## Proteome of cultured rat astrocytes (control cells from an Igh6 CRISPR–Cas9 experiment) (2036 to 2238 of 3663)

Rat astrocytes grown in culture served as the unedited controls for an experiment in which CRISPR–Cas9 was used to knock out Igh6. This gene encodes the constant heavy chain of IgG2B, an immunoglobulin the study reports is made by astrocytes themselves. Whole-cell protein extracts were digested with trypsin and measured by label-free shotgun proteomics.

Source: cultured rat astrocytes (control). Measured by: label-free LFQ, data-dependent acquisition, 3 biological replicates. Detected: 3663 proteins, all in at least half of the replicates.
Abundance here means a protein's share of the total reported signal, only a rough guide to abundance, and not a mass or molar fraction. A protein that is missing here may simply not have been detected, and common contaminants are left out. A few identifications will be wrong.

rank	symbol	protein	share (ppm)	detected_in
2036	Srp14	Signal recognition particle 14 kDa protein	40	3/3
2037	Chaf1b	Chromatin assembly factor 1 subunit B	40	3/3
2038	Ubxn4	UBX domain-containing protein 4	40	3/3
2039	Plcg1	1-phosphatidylinositol 4,5-bisphosphate phosphodiesterase gamma-1	40	3/3
2040	Pex3	Peroxisomal biogenesis factor 3	40	2/3
2041	Lsm8		40	3/3
2042	Sirpa	Tyrosine-protein phosphatase non-receptor type substrate 1	40	3/3
2043	Ciapin1	Anamorsin	40	3/3
2044	Arap1	Arf-GAP with Rho-GAP domain, ANK repeat and PH domain-containing protein 1	40	3/3
2045	Ccn1	CCN family member 1	40	3/3
2046	Osbpl9	Oxysterol-binding protein	40	3/3
2047	Srsf9	Serine/arginine-rich splicing factor 9	40	3/3
2048	Snrpb2	Small nuclear ribonucleoprotein polypeptide B2	39	3/3
2049	Lzic	Protein LZIC	39	3/3
2050	Sec16a	Protein transport protein sec16	39	3/3
2051	Arl2	ADP-ribosylation factor-like protein 2	39	3/3
2052	Xpot		39	3/3
2053	Zfr	Zinc finger RNA-binding protein	39	3/3
2054	Hmox2	Heme oxygenase 2	39	3/3
2055	Fbn2	Fibrillin-2	39	3/3
2056	Ythdf3	YTH domain-containing family protein	39	3/3
2057	Ap3d1	AP-3 complex subunit delta-1	39	3/3
2058	Ggt7	Glutathione hydrolase 7	39	3/3
2059	Phax	Phosphorylated adapter RNA export protein	39	3/3
2060	Dag1	Dystroglycan 1	39	2/3
2061	Gar1	H/ACA ribonucleoprotein complex subunit 1	39	3/3
2062	Col6a1	Collagen alpha-1(VI) chain	39	3/3
2063	Mob4	MOB-like protein phocein	39	3/3
2064	Zcchc8	Zinc finger CCHC domain-containing protein 8	39	3/3
2065	Commd3	COMM domain-containing protein 3	39	3/3
2066	Syvn1	RING-type E3 ubiquitin transferase	39	3/3
2067	Erlin1	Erlin-1	39	3/3
2068	Alg2	Alpha-1,3/1,6-mannosyltransferase ALG2	39	3/3
2069	Acot9	Acyl-CoA thioesterase 9	39	3/3
2070	Brix1	Ribosome biogenesis protein BRX1 homolog	38	3/3
2071	Fads1	Acyl-CoA (8-3)-desaturase	38	3/3
2072	Tubgcp2		38	3/3
2073	Ppp3r1	Calcineurin subunit B type 1	38	3/3
2074	Bzw2	eIF5-mimic protein 1	38	3/3
2075	Cybc1	Cytochrome b-245 chaperone 1	38	3/3
2076	Cdk4	Cyclin-dependent kinase 4	38	3/3
2077	Ctps2	CTP synthase 2	38	3/3
2078	Bicd2	Bicaudal D homolog 2 (Drosophila)	38	3/3
2079	Lsm7		38	3/3
2080	Arhgap35	Rho GTPase-activating protein 35	38	3/3
2081	Pus7	Pseudouridylate synthase 7 homolog	38	3/3
2082	Rif1	Replication timing regulatory factor 1	38	3/3
2083	Nudt2	Bis(5'-nucleosyl)-tetraphosphatase [asymmetrical]	38	3/3
2084	Rabggta	Geranylgeranyl transferase type-2 subunit alpha	38	3/3
2085	Tapbp	TAP binding protein	38	3/3
2086	Gusb	Beta-glucuronidase	38	3/3
2087	Rhot1	Mitochondrial Rho GTPase	38	3/3
2088	Vps13c	Vacuolar protein sorting 13 homolog C	38	3/3
2089	Ints7	Integrator complex subunit 7	37	3/3
2090	Spart	Spartin	37	3/3
2091	Fis1	Mitochondrial fission 1 protein	37	3/3
2092	Leo1	RNA polymerase-associated protein LEO1	37	3/3
2093	Strn3	Striatin-3	37	3/3
2094	Fancd2	Fanconi anemia group D2 protein homolog	37	3/3
2095	Srek1	Splicing regulatory glutamine/lysine-rich protein 1	37	3/3
2096	Rap2c	Ras-related protein Rap-2	37	3/3
2097	Wdr43	WD repeat-containing protein 43	37	3/3
2098	Ago2	Protein argonaute-2	37	3/3
2099	Fam98b	Family with sequence similarity 98, member B	37	3/3
2100	Zc3h15	Zinc finger CCCH domain-containing protein 15	37	3/3
2101	Dhrs1	Dehydrogenase/reductase SDR family member 1	37	3/3
2102	Afdn	Afadin	37	3/3
2103	Mat2b	Methionine adenosyltransferase 2 subunit beta	37	3/3
2104	Mdn1	Midasin	37	3/3
2105	Gigyf2	GRB10 interacting GYF protein 2	37	3/3
2106	Tbc1d8b	TBC1 domain family member 8B	37	3/3
2107	Mtx2	Metaxin 2	37	3/3
2108	Glrx5	Glutaredoxin-related protein 5, mitochondrial	37	3/3
2109	Ube2z	Ubiquitin-conjugating enzyme E2 Z	37	3/3
2110	Psmg1	Proteasome assembly chaperone 1	37	3/3
2111	Abhd16a	Phosphatidylserine lipase ABHD16A	37	3/3
2112	Ndufa5	NADH dehydrogenase [ubiquinone] 1 alpha subcomplex subunit 5	37	3/3
2113	Eci2	Enoyl-CoA delta isomerase 2	36	3/3
2114	Clns1a	Methylosome subunit pICln	36	3/3
2115	Tp53bp1	TP53-binding protein 1	36	3/3
2116	Phldb1	Pleckstrin homology-like domain, family B, member 1	36	3/3
2117	Xrcc5	X-ray repair cross-complementing protein 5	36	3/3
2118	Cpd	Carboxypeptidase D	36	3/3
2119	Sel1l	Protein sel-1 homolog 1	36	3/3
2120	Ppp4r1	Serine/threonine-protein phosphatase 4 regulatory subunit 1	36	3/3
2121	Ndufb5	NADH dehydrogenase [ubiquinone] 1 beta subcomplex subunit 5, mitochondrial	36	3/3
2122	Hk2	Hexokinase-2	36	3/3
2123	Ndufb8	NADH dehydrogenase [ubiquinone] 1 beta subcomplex subunit 8, mitochondrial	36	3/3
2124	Gstm2	Glutathione S-transferase Mu 2	36	3/3
2125	Gtpbp1	GTP-binding protein 1	36	3/3
2126	Tmed5	Transmembrane emp24 domain-containing protein 5	36	3/3
2127	Klhl22	Kelch-like protein 22	36	3/3
2128	Chp1	Calcineurin B homologous protein 1	36	3/3
2129	Plscr3	Phospholipid scramblase 3	36	3/3
2130	Ergic1	Endoplasmic reticulum-Golgi intermediate compartment protein	36	3/3
2131	Dennd10	DENN domain containing 10	36	3/3
2132	Usp19	Ubiquitin carboxyl-terminal hydrolase 19	36	3/3
2133	Yy2	Transcription factor YY2	36	3/3
2134	Pmpca	Mitochondrial-processing peptidase subunit alpha	36	3/3
2135	Zc3h14	Zinc finger CCCH domain-containing protein 14	36	3/3
2136	Dnajc7	DnaJ homolog subfamily C member 7	36	3/3
2137	Lyar	Cell growth-regulating nucleolar protein	36	3/3
2138	Anapc5	Anaphase-promoting complex subunit 5	36	3/3
2139	Cdkn2b	Cyclin-dependent kinase 4 inhibitor B	36	3/3
2140	Nup37	Nucleoporin Nup37	35	3/3
2141	Ppil1	Peptidyl-prolyl cis-trans isomerase	35	3/3
2142	Nup43	LOC683983 protein	35	3/3
2143	Rnaseh2b	Ribonuclease H2 subunit B	35	3/3
2144	Prpf31	U4/U6 small nuclear ribonucleoprotein Prp31	35	3/3
2145	Mtarc2	Mitochondrial amidoxime reducing component 2	35	3/3
2146	Ada	Adenosine deaminase	35	3/3
2147	Ddt	D-dopachrome decarboxylase	35	3/3
2148	Arhgef7	Rho guanine nucleotide exchange factor 7	35	3/3
2149	Ilkap	Integrin-linked kinase-associated serine/threonine phosphatase 2C	35	3/3
2150	Apool	MICOS complex subunit	35	3/3
2151	Wbp11	WW domain-binding protein 11	35	3/3
2152	Mrfap1	MORF4 family-associated protein 1	35	2/3
2153	Serpinb9		35	3/3
2154	Strn4	Strn4 protein	35	3/3
2155	Tbl2		35	3/3
2156	Ppp2r5b	Serine/threonine-protein phosphatase 2A 56 kDa regulatory subunit beta isoform	35	3/3
2157	Rsbn1l	Round spermatid basic protein 1-like	35	2/3
2158	Coro7	Coronin-7	35	3/3
2159	Snx18	Sorting nexin	35	3/3
2160	Arsa	Arylsulfatase A	35	3/3
2161	Tra2a	Transformer-2 protein homolog alpha	35	3/3
2162	Ctr9	RNA polymerase-associated protein CTR9 homolog	35	3/3
2163	Ddx47	Probable ATP-dependent RNA helicase DDX47	35	3/3
2164	Slc25a24	Mitochondrial adenyl nucleotide antiporter SLC25A24	35	3/3
2165	Slc27a3	long-chain-fatty-acid--CoA ligase	35	3/3
2166	Snap23	Synaptosomal-associated protein 23	34	3/3
2167	Rala	Ras-related protein Ral-A	34	3/3
2168	Arpp19	cAMP-regulated phosphoprotein 19	34	3/3
2169	Tbcc	Tubulin folding cofactor C	34	3/3
2170	Trim25	E3 ubiquitin/ISG15 ligase TRIM25	34	3/3
2171	Vps39	VPS39 subunit of HOPS complex	34	3/3
2172	Gbp2	Guanylate-binding protein 2	34	3/3
2173	Kif2a	Kinesin-like protein KIF2A	34	3/3
2174	Eln	Elastin	34	3/3
2175	Ube3a	Ubiquitin-protein ligase E3A	34	3/3
2176	Atp6v1c1	V-type proton ATPase subunit C 1	34	3/3
2177	Cd2bp2	CD2 antigen cytoplasmic tail-binding protein 2	34	3/3
2178	Golgb1	Rat GCP360	34	3/3
2179	Nup107	Nuclear pore complex protein Nup107	34	3/3
2180	Plpbp	Pyridoxal phosphate homeostasis protein	34	3/3
2181	Fryl	FRY like transcription coactivator	34	3/3
2182	LOC683884	Acyl carrier protein	34	3/3
2183	Casp3	Caspase-3	34	3/3
2184	Pofut2	GDP-fucose protein O-fucosyltransferase 2	34	3/3
2185	Eed	Polycomb protein EED	34	3/3
2186	Trio	Triple functional domain protein	34	3/3
2187	Ankrd52	Ankyrin repeat domain 52	34	3/3
2188	Unc119b	Malectin	33	3/3
2189	Dnajc2	DnaJ homolog subfamily C member 2	33	3/3
2190	Exosc4	Exosome complex component RRP41	33	3/3
2191	Ubr1	E3 ubiquitin-protein ligase	33	3/3
2192	P3h4	Endoplasmic reticulum protein SC65	33	3/3
2193	Wbp2	WW domain-binding protein 2	33	3/3
2194	Guk1	Guanylate kinase	33	3/3
2195	Nob1	RNA-binding protein NOB1	33	3/3
2196	Atg2a	Autophagy related 2A	33	3/3
2197	Chd8	Chromodomain-helicase-DNA-binding protein 8	33	3/3
2198	Spcs2	Signal peptidase complex subunit 2	33	3/3
2199	Hm13	MCTS family member 2	33	3/3
2200	Dock11	Dedicator of cytokinesis 11	33	3/3
2201	Shc1	SHC-transforming protein 1	33	3/3
2202	Smap1	Small ArfGAP 1	33	3/3
2203	Gyg1	Glycogenin-1	33	3/3
2204	Med23	Mediator of RNA polymerase II transcription subunit 23	33	3/3
2205	Cdk5	Cyclin-dependent kinase 5	33	3/3
2206	Cdc23	Cell division cycle protein 23 homolog	33	3/3
2207	Otud6b	ubiquitinyl hydrolase 1	33	3/3
2208	Lamb2	Laminin subunit beta-2	33	3/3
2209	Hacd3	Very-long-chain (3R)-3-hydroxyacyl-CoA dehydratase	33	3/3
2210	Abcf3	ATP-binding cassette sub-family F member 3	33	3/3
2211	Tap1	Antigen peptide transporter 1	33	3/3
2212	Thoc6	THO complex subunit 6 homolog	33	3/3
2213	Gosr1	Golgi SNAP receptor complex member 1	33	3/3
2214	Nradd	Death domain-containing membrane protein NRADD	33	3/3
2215	Scpep1	Retinoid-inducible serine carboxypeptidase	33	3/3
2216	Gatad2a	GATA zinc finger domain containing 2A	33	3/3
2217	Hmgb3	High mobility group protein B3	33	3/3
2218	Fuca1	Tissue alpha-L-fucosidase	33	3/3
2219	Sptlc2	Serine palmitoyltransferase 2	33	3/3
2220	Anapc4	Anaphase-promoting complex subunit 4	32	3/3
2221	Thumpd1	THUMP domain-containing protein 1	32	3/3
2222	Rasa1	Ras GTPase-activating protein 1	32	3/3
2223	Ascc3	Activating signal cointegrator 1 complex subunit 3	32	3/3
2224	Cadm1	Cell adhesion molecule 1	32	3/3
2225	Trnt1	CCA tRNA nucleotidyltransferase 1, mitochondrial	32	3/3
2226	Arf5	ADP-ribosylation factor 5	32	3/3
2227	Emc4	ER membrane protein complex subunit 4	32	3/3
2228	Pigs	GPI-anchor transamidase component PIGS	32	3/3
2229	Dnph1	5-hydroxymethyl-dUMP N-hydrolase	32	3/3
2230	Nmd3	60S ribosomal export protein NMD3	32	3/3
2231	Kank1	KN motif and ankyrin repeat domains 1	32	3/3
2232	Tbl1x	Tbl1x protein	32	3/3
2233	Syne2	Nesprin-2	32	3/3
2234	Irf2bp1	Interferon regulatory factor 2 binding protein 1	32	3/3
2235	Atad3a	ATPase family AAA domain-containing protein 3A	32	3/3
2236	Ciao1	Probable cytosolic iron-sulfur protein assembly protein CIAO1	32	3/3
2237	Ssbp1	Single-stranded DNA-binding protein, mitochondrial	32	3/3
2238	Grhpr	Glyoxylate reductase/hydroxypyruvate reductase	32	3/3